Carbamoyl phosphate synthase large chain (carB) in Escherichia coli

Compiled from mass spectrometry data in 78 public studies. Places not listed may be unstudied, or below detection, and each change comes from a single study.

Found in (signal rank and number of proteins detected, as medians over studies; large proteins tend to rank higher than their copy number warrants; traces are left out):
cultured cells (Escherichia coli with Piromyces finnis) — #140 of 1600 (1 study)
biofilm — #200 of 2100 (2 studies, 83 to 310)
cultured cells — #220 of 1700 (65 studies, middle half 87 to 410)
cultured cells (Escherichia coli with Escherichia virus T7) — #300 of 2700 (1 study)
biofilm (Proteus mirabilis with Escherichia coli) — #990 of 5300 (1 study)
cultured cells (Escherichia coli with Escherichia phage hildybeyeler) — #840 of 2400 (1 study)
biofilm (Proteus mirabilis with Escherichia coli with Enterococcus faecalis) — #1500 of 5700 (1 study)

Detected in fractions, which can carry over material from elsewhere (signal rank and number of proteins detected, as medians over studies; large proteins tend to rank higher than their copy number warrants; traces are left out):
cultured cells, protein aggregates — #39 of 2400 (1 study)
culture medium (Escherichia phage lambda with Escherichia coli) — #44 of 1500 (1 study)
cultured cells, soluble high molecular weight fraction — #110 of 1800 (1 study)
cultured cells, soluble fraction — #130 of 2100 (1 study)
cultured cells, OOPS interphase — #98 of 1100 (1 study)
colony biofilm, outer membrane and extracellular matrix — #120 of 610 (1 study)
cultured cells, membrane vesicles — #270 of 1500 (1 study)
cultured cells, membrane vesicles, gradient fraction 10 — #240 of 1100 (1 study)
cultured cells, membrane vesicles, gradient fraction 11 — #330 of 1900 (1 study)
cultured cells, membrane vesicles, gradient fraction 8 — #350 of 2000 (1 study)
cultured cells, membrane vesicles, gradient fraction 7 — #440 of 2000 (1 study)
cultured cells, insoluble fraction — #480 of 2000 (2 studies, 450 to 520)
cultured cells, membranes — #520 of 2000 (1 study)
cultured cells, membrane vesicles, gradient fraction 6 — #540 of 2000 (1 study)

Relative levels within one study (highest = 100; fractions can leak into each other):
fractions of cultured cells: membrane vesicles 100, membrane vesicles, gradient fraction 8 97, membrane vesicles, gradient fraction 11 88, membrane vesicles, gradient fraction 10 84, down to membrane vesicles, gradient fraction 4 52

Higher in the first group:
Escherichia coli BW25113 cultures carrying the pMW118 vector; ssrA deletion vs wild type, both with pMW118 vector: 2.6× (n=3)
Escherichia coli K-12 MG1655 cells grown in MOPS glucose minimal medium; aerobic vs anaerobic growth, wild type: 1.5× (n=3)
Escherichia coli K-12 cells growing in LB; 90 min outgrowth vs stationary phase (0 min): 3.3× (n=2)
extraintestinal pathogenic Escherichia coli strain UTI89 grown in LB to mid-log phase; miaA deletion vs wild type: 1.6× (n=3)
Escherichia coli K-12 DH5α cells grown in M9LB medium; exponential phase vs lag phase: 1.7× (n=3)
OOPS interphase (protein-RNA adducts) from UV-cross-linked Escherichia coli cells; RNase digestion vs no RNase: 1.6× (n=4)
Escherichia coli K-12 MG1655 cells grown in Gutnick minimal medium and nitrogen-starved for 24 h; hfq deletion vs wild type: 1.3× (n=3)
Escherichia coli K-12 MG1655 cultures; lon E240K suppressor vs rnpA49 parent, both at 30 C: 2.1× (n=2)
Escherichia coli K-12 MG1655 cultures; lon E240K suppressor vs rnpA49 parent, both at 40 C: 2.5× (n=2)
Escherichia coli K-12 MG1655 cultures; 5x rnpA49 amplification vs rnpA49 parent, both at 30 C: 2.7× (n=2)
Escherichia coli K-12 MG1655 cultures; 5x rnpA49 amplification vs rnpA49 parent, both at 40 C: 1.8× (n=2)
Escherichia coli ATCC 25922 cultures in LB medium; recA deletion vs wild type, both treated with ciprofloxacin: 1.7× (n=6)
Escherichia coli clinical isolate FI10 cultures in LB medium; recA deletion vs wild type, both treated with ciprofloxacin: 2.2× (n=6)
Escherichia coli clinical isolate FI14 cultures in LB medium; recA deletion vs wild type, both treated with ciprofloxacin: 2.8× (n=6)
Escherichia coli BW25113 cells grown in M9 minimal medium; argR deletion vs wild type, both in glucose plus casamino acids: 1.5× (n=3)
Escherichia coli cells grown in M9 minimal medium; glucose plus casamino acids vs glucose only, strain LY177: 2.4× (n=3)
Escherichia coli BW25113 cells grown in Mueller Hinton broth, exponential phase; tolC ybjP double deletion vs wild type, exponential phase: 8.5× (n=3)
human SNU-C5 colorectal cancer cells; EPEC-0 infection (2 h) vs uninfected: 6.8× (n=2)
human SNU-C5 colorectal cancer cells; EPEC-1 infection (2 h) vs uninfected: 33× (n=2)
human SNU-C5 colorectal cancer cells; EPEC-2 infection (2 h) vs uninfected: 29× (n=2)
human SNU-C5 colorectal cancer cells; EPEC-1 TirAA infection (2 h) vs uninfected: 39× (n=2)

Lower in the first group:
Escherichia coli MG1655 cells grown in LB; dnaKJ deletion vs wild type: 2× (n=2)
Escherichia coli MG1655 cells grown in LB; dnaKJ and lon deletion vs wild type: 2.1× (n=2)
Escherichia coli K-12 cells; editing-deficient IleRS vs wild-type IleRS, both with clpB deletion and valine added: 1.9× (n=4)
Escherichia coli K-12 cells; editing-deficient IleRS vs wild-type IleRS, both with clpB deletion and norvaline added: 2× (n=4)
Escherichia coli K-12 cells; valine added vs no addition, editing-deficient IleRS with clpB deletion: 1.6× (n=4)
Escherichia coli K-12 cells; norvaline added vs no addition, editing-deficient IleRS with clpB deletion: 1.8× (n=4)
Escherichia coli K-12 cells; valine added vs no addition, editing-deficient IleRS: 1.5× (n=4)
Escherichia coli BW25113 total proteome; combined ettA, uup, yheS and ybiT deletion vs wild type: 2.7× (n=2)
Escherichia coli MG1655 cultures grown to mid-log phase; rpoB H526Y mutant vs wild type: 3.1× (n=3)
Escherichia coli K-12 MG1655 cells grown in Gutnick minimal medium and nitrogen-starved for 24 h; sdsR deletion vs wild type: 1.8× (n=3)
Escherichia coli BW25113 cells grown anaerobically in LB with nitrate; tusA deletion vs wild type: 2.1× (n=3)
Escherichia coli BW25113 cells grown anaerobically in LB with nitrate; mnmA deletion vs wild type: 2.6× (n=3)
Escherichia coli cells grown in M9 minimal medium; strain LY177 vs strain BW25113, both in glucose: 2.1× (n=3)
soluble fraction of E. coli delta metC cells grown in minimal medium to stationary phase; Resc4 expression vs natural metC expression: 2× (n=3)

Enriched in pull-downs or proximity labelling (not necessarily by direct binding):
photoaffinity probe streptavidin pull-downs from Escherichia coli K-12 lysate; phosphohistidine analog probe pull-down vs methyl control probe pull-down: 4.9× (n=3)

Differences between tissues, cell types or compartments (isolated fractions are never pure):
Escherichia coli K-12 MG1655 cells grown in LB to early stationary phase; Tris/Triton X-100-soluble fraction vs Tris-soluble fraction: quantified only in Tris-soluble (n=3)
Escherichia coli cultured cells; outer membrane vesicles vs parent whole bacteria: 2.3× higher (n=3)